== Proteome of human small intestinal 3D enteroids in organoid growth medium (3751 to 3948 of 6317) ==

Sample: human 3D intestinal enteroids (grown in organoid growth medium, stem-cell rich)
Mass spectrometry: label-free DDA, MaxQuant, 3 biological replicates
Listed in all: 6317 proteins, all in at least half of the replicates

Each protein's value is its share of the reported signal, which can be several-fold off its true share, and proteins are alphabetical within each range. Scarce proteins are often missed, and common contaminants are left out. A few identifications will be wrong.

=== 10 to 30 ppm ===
ABCC4 – ATP-binding cassette sub-family C member 4
AKT1S1 – Proline-rich AKT1 substrate 1
AKTIP – AKT-interacting protein
ANAPC1 – Anaphase-promoting complex subunit 1
ANKZF1 – tRNA endonuclease ANKZF1
ANLN – Anillin
APOBEC3C – DNA dC->dU-editing enzyme APOBEC-3C
APOO – MICOS complex subunit MIC26
ARAF – Serine/threonine-protein kinase A-Raf
ARHGEF40 – Rho guanine nucleotide exchange factor 40
ARID2 – AT-rich interactive domain-containing protein 2
ARMC8 – Armadillo repeat-containing protein 8
ARMH3 – Armadillo-like helical domain-containing protein 3
ARVCF – Splicing regulator ARVCF
ATP6V0A2 – V-type proton ATPase 116 kDa subunit a 2
ATRX – Transcriptional regulator ATRX
BAG5 – BAG family molecular chaperone regulator 5
BCAP29 – B-cell receptor-associated protein 29
BLOC1S1 – Biogenesis of lysosome-related organelles complex 1 subunit 1
BTAF1 – TATA-binding protein-associated factor 172
BUD23 – 18S rRNA (guanine-N(7))-methyltransferase
CCDC9 – Coiled-coil domain containing 9
CD81 – CD81 antigen
CDC16 – Cell division cycle protein 16 homolog
CDK2 – Cyclin-dependent kinase 2
CDS1 – Phosphatidate cytidylyltransferase 1
CEPT1 – Choline/ethanolaminephosphotransferase 1
CES3 – Carboxylesterase 3
CHD1L – Chromodomain-helicase-DNA-binding protein 1-like
CLCN3 – H(+)/Cl(-) exchange transporter 3
CLN5 – Bis(monoacylglycero)phosphate synthase CLN5
CNNM4 – Metal transporter CNNM4
CNOT7 – CCR4-NOT transcription complex subunit 7
COIL – Coilin
COL6A3 – Collagen alpha-3(VI) chain
COMMD2 – COMM domain-containing protein 2
CSTF2T – Cleavage stimulation factor subunit 2 tau variant
DCTN5 – Dynactin subunit 5
DDX20 – Probable ATP-dependent RNA helicase DDX20
DHTKD1 – 2-oxoadipate dehydrogenase complex component E1
DHX37 – Probable ATP-dependent RNA helicase DHX37
DMAC1 – Distal membrane-arm assembly complex protein 1
DMBT1 – Scavenger receptor cysteine-rich domain-containing protein DMBT1
DNAJC2 – DnaJ homolog subfamily C member 2
DNAJC5 – DnaJ homolog subfamily C member 5
DOCK1 – Dedicator of cytokinesis protein 1
EBNA1BP2 – Probable rRNA-processing protein EBP2
ENPP4 – Bis(5'-adenosyl)-triphosphatase ENPP4
EPB41L5 – Band 4.1-like protein 5
ESPN – Espin
ESRP2 – Epithelial splicing regulatory protein 2
EXOC6 – Exocyst complex component 6
FHIP2A – FHF complex subunit HOOK interacting protein 2A
FIBP – Acidic fibroblast growth factor intracellular-binding protein
GADD45GIP1 – Large ribosomal subunit protein mL64
GCLM – Glutamate--cysteine ligase regulatory subunit
GGACT – Gamma-glutamylaminecyclotransferase
GGPS1 – Geranylgeranyl pyrophosphate synthase
GIT1 – ARF GTPase-activating protein GIT1
GLCE – D-glucuronyl C5-epimerase
GLMN – Glomulin
GOLM2 – Protein GOLM2
GOPC – Golgi-associated PDZ and coiled-coil motif-containing protein
GPC1 – Glypican-1
GTF2B – Transcription initiation factor IIB
HECTD4 – Probable E3 ubiquitin-protein ligase HECTD4
HMGA2 – High mobility group protein HMGI-C
HSPA2 – Heat shock-related 70 kDa protein 2
IGFBP3 – Insulin-like growth factor-binding protein 3
INTS13 – Integrator complex subunit 13
INTS5 – Integrator complex subunit 5
IPO11 – Importin-11
ITM2B – Integral membrane protein 2B
KIF1C – Kinesin-like protein KIF1C
KIFBP – KIF-binding protein
LGALS9 – Galectin-9
LRRC20 – Leucine-rich repeat-containing protein 20
LSM14B – Protein LSM14 homolog B
MAIP1 – m-AAA protease-interacting protein 1, mitochondrial
MAN2C1 – Alpha-mannosidase 2C1
MAPK15 – Mitogen-activated protein kinase 15
MAPRE3 – Microtubule-associated protein RP/EB family member 3
MED14 – Mediator of RNA polymerase II transcription subunit 14
MED24 – Mediator of RNA polymerase II transcription subunit 24
MINPP1 – Multiple inositol polyphosphate phosphatase 1
MMAA – Methylmalonic aciduria type A protein, mitochondrial
MRPL24 – Large ribosomal subunit protein uL24m
MRPL33 – Large ribosomal subunit protein bL33m
MRPL35 – Large ribosomal subunit protein bL35m
MT-ND2 – NADH-ubiquinone oxidoreductase chain 2
MTIF2 – Translation initiation factor IF-2, mitochondrial
MVB12A – Multivesicular body subunit 12A
MYO5C – Unconventional myosin-Vc
NAA35 – N-alpha-acetyltransferase 35, NatC auxiliary subunit
NBEAL1 – Neurobeachin like 1
NIP7 – 60S ribosome subunit biogenesis protein NIP7 homolog
NLRX1 – NLR family member X1
NSA2 – Ribosome biogenesis protein NSA2 homolog
NUDT15 – Nucleotide triphosphate diphosphatase NUDT15
ORC4 – Origin recognition complex subunit 4
PALLD – Palladin
PARP10 – Protein mono-ADP-ribosyltransferase PARP10
PCSK9 – Proprotein convertase subtilisin/kexin type 9
PECR – Peroxisomal trans-2-enoyl-CoA reductase
PLCD1 – 1-phosphatidylinositol 4,5-bisphosphate phosphodiesterase delta-1
PNPLA2 – Patatin-like phospholipase domain-containing protein 2
PPIG – Peptidyl-prolyl cis-trans isomerase G
PPIL4 – Peptidyl-prolyl cis-trans isomerase-like 4
PPIP5K1 – Inositol hexakisphosphate and diphosphoinositol-pentakisphosphate kinase 1
PPP4R2 – Serine/threonine-protein phosphatase 4 regulatory subunit 2
PPP6R1 – Serine/threonine-protein phosphatase 6 regulatory subunit 1
PROM2 – Prominin-2
PTPMT1 – Phosphatidylglycerophosphatase and protein-tyrosine phosphatase 1
RARS2 – Probable arginine--tRNA ligase, mitochondrial
RING1 – E3 ubiquitin-protein ligase RING1
RINT1 – RAD50-interacting protein 1
RPF1 – Ribosome production factor 1
RPGRIP1 – X-linked retinitis pigmentosa GTPase regulator-interacting protein 1
RPIA – Ribose-5-phosphate isomerase
RPP38 – Ribonuclease P protein subunit p38
RPS6KA4 – Ribosomal protein S6 kinase alpha-4
RRAGC/RRAGD – Ras-related GTP-binding protein C
SAFB2 – Scaffold attachment factor B2
SAP130 – Histone deacetylase complex subunit SAP130
SCAF4 – SR-related and CTD-associated factor 4
SEL1L3 – Protein sel-1 homolog 3
SERPINB8 – Serpin B8
SIRT3 – NAD-dependent protein deacetylase sirtuin-3, mitochondrial
SLC12A4 – Solute carrier family 12 member 4
SLC25A15 – Mitochondrial ornithine transporter 1
SLC7A1 – High affinity cationic amino acid transporter 1
SMAP1 – Stromal membrane-associated protein 1
SMDT1 – Essential MCU regulator, mitochondrial
SMG1 – Serine/threonine-protein kinase SMG1
SMNDC1 – Survival of motor neuron-related-splicing factor 30
SP3 – Transcription factor Sp3
SPECC1 – Cytospin-B
SPNS1 – Protein spinster homolog 1
STK38L – Serine/threonine-protein kinase 38-like
STRN3 – Striatin-3
TAB1 – TGF-beta-activated kinase 1 and MAP3K7-binding protein 1
TACC1 – Transforming acidic coiled-coil-containing protein 1
TBK1 – Serine/threonine-protein kinase TBK1
TBX3 – T-box transcription factor TBX3
TCF25 – Ribosome quality control complex subunit TCF25
TFB1M – Dimethyladenosine transferase 1, mitochondrial
THUMPD3 – tRNA (guanine(6)-N(2))-methyltransferase THUMP3
TMEM106B – Transmembrane protein 106B
TMEM87B – Transmembrane protein 87B
TRAPPC5 – Trafficking protein particle complex subunit 5
TRMT1 – tRNA (guanine(26)-N(2))-dimethyltransferase
TSEN34 – tRNA-splicing endonuclease subunit Sen34
TSPAN13 – Tetraspanin-13
TUBB4A – Tubulin beta-4A chain
URB1 – Nucleolar pre-ribosomal-associated protein 1
USH1C – Harmonin
USP19 – Ubiquitin carboxyl-terminal hydrolase 19
UTP4 – U3 small nucleolar RNA-associated protein 4 homolog
VPS13A – Intermembrane lipid transfer protein VPS13A
YIF1A – Protein YIF1A
YTHDC2 – 3'-5' RNA helicase YTHDC2

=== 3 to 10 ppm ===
ABCB6 – ATP-binding cassette sub-family B member 6
AP1S3 – AP-1 complex subunit sigma-3
ATAD3B – ATPase family AAA domain-containing protein 3B
B3GALT5 – Beta-1,3-galactosyltransferase 5
BNIP3L – BCL2/adenovirus E1B 19 kDa protein-interacting protein 3-like
C11orf54 – Ester hydrolase C11orf54
CHMP1A – Charged multivesicular body protein 1a
CLPTM1L – Lipid scramblase CLPTM1L
CMSS1 – Protein CMSS1
CPS1 – Carbamoyl-phosphate synthase [ammonia], mitochondrial
CRNKL1 – Crooked neck-like protein 1
EPDR1 – Mammalian ependymin-related protein 1
ERI1 – 3'-5' exoribonuclease 1
ERI3 – ERI1 exoribonuclease 3
FBXL8 – F-box/LRR-repeat protein 8
GRN – Progranulin
ISCU – Iron-sulfur cluster assembly enzyme ISCU
MIEF1 – Mitochondrial ribosome and complex I assembly factor AltMIEF1
MMP15 – Matrix metalloproteinase-15
NAT1 – Arylamine N-acetyltransferase 1
NUP43 – Nucleoporin Nup43
OARD1 – ADP-ribose glycohydrolase OARD1
RMND1 – Required for meiotic nuclear division protein 1 homolog
RNF126 – E3 ubiquitin-protein ligase RNF126
RNF40 – E3 ubiquitin-protein ligase BRE1B
RPP40 – Ribonuclease P protein subunit p40
SCFD2 – Sec1 family domain-containing protein 2
SLC25A10 – Mitochondrial dicarboxylate carrier
SLC39A14 – Metal cation symporter ZIP14
SMC5 – Structural maintenance of chromosomes protein 5
SP1 – Transcription factor Sp1
SWAP70 – Switch-associated protein 70
SYNRG – Synergin gamma
TIMM17B – Mitochondrial import inner membrane translocase subunit Tim17-B
TMUB1 – Transmembrane and ubiquitin-like domain-containing protein 1
TRAPPC6B – Trafficking protein particle complex subunit 6B
ZC3H4 – Zinc finger CCCH domain-containing protein 4